== Ganglioside induced differentiation associated protein 1 like 1 (GDAP1L1) in Macaca mulatta [F7GYA2] ==

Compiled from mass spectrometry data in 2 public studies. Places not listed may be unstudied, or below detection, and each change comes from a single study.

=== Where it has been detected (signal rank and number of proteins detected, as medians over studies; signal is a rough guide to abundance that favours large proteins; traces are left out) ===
- supramarginal gyrus; #1600 of 6200 (1 study)
- superior temporal gyrus; #1600 of 6000 (1 study)
- frontal pole; #1600 of 6000 (1 study)
- entorhinal cortex; #770 of 1300 (1 study)
- hypothalamus; #1700 of 6100 (1 study)
- primary visual cortex; #810 of 1200 (1 study)
- hippocampus; #2000 of 5800 (1 study)
- pituitary gland; #4100 of 7200 (1 study)